## Polar metabolites in the kidney of 3-month-old male C57BL/6N mice

Kidneys from young adult male C57BL/6NCrl mice were snap-frozen and extracted with cold methanol–water. Polar metabolites were then measured with a targeted triple-quadrupole panel in negative ion mode.

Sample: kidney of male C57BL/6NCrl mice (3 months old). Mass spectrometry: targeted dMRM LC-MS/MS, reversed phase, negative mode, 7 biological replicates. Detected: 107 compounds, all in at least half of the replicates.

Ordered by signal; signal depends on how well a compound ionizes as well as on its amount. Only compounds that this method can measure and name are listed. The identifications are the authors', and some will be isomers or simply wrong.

• Malic acid
• Succinic acid
• Glycerol 3-phosphate
• AMP or dGMP
• UDP-glucose or UDP-galactose
• Glutathione disulfide
• Glutamic acid
• Aspartic acid
• Taurine
• NAD+
• UMP
• myo-Inositol
• Citramalic acid or 2-Hydroxyglutaric acid
• Citric acid or Isocitric acid
• IMP
• UDP-N-acetylglucosamine
• Uridine
• Xanthine
• Lactic acid
• Phosphoethanolamine
• Hypoxanthine
• Uric acid
• 3-Hydroxybutyric acid
• Sedoheptulose 7-phosphate
• Homocitric acid
• Phenylalanine
• Pantothenic acid
• dGTP or ATP
• dGDP or ADP
• Uracil
• Phosphoenolpyruvic acid
• Galactonic acid or Gluconic acid
• Aconitic acid
• Tryptophan
• NADH
• 5'-Methylthioadenosine
• Malonic acid
• CMP
• Glucose 1-phosphate or Glucose 6-phosphate or Fructose 6-phosphate
• Tyrosine
• Xanthosine
• Creatine
• Methionine
• S-Adenosylhomocysteine
• 2-Phosphoglyceric acid
• N-Acetylglucosamine 6-phosphate or N-Acetylglucosamine 1-phosphate
• Glutamine
• 2-Aminoadipic acid
• 4-Hydroxyglutamic acid
• Adenylosuccinic acid
• UTP
• Carnitine
• Sphinganine
• Ribose 5-phosphate or Xylulose 5-phosphate or Arabinose 5-phosphate
• Carbamoylaspartic acid
• Adenine
• FAD
• NADP+
• IDP
• Threonine
• Orotic acid
• UDP
• Salicyluric acid
• N-Acetylglucosamine or N-Acetylgalactosamine
• Salicylic acid
• ITP
• Cystine
• Mannose or Sorbose
• Adipic acid or Methylglutaric acid or 2,2-Dimethylsuccinic acid
• Allantoin
• 4-Pyridoxic acid
• Serine
• Histidine
• Guanine
• Thiamine
• Maleic acid
• 4-Hydroxybenzoic acid
• Riboflavin
• cAMP
• Glyceric acid
• Shikimic acid
• Argininosuccinic acid
• Deoxyuridine
• Pyridoxal 5'-phosphate
• 2,3-Dihydroxybenzoic acid
• trans-4-Hydroxyproline
• GDP
• Arginine
• Asparagine
• 2,3-Dihydroxyisovaleric acid
• N-Acetylneuraminic acid
• Quinic acid
• Arabinose or Xylose
• Leucine or Isoleucine
• Pyridoxal
• Hydroxykynurenine
• Vanillic acid
• NADPH
• Creatinine
• GTP
• 5-Phosphomevalonic acid
• Cystathionine
• Kynurenine
• Nicotinic acid mononucleotide
• Proline
• Thymine
• cGMP

Besides TCA-cycle acids and nucleotides, myo-inositol ranks fairly high; the kidney uses it as an osmolyte and breaks it down. Salicyluric acid, a urinary conjugate of diet-derived salicylate, is also detected. Ranks across compounds are approximate because ionization efficiency varies.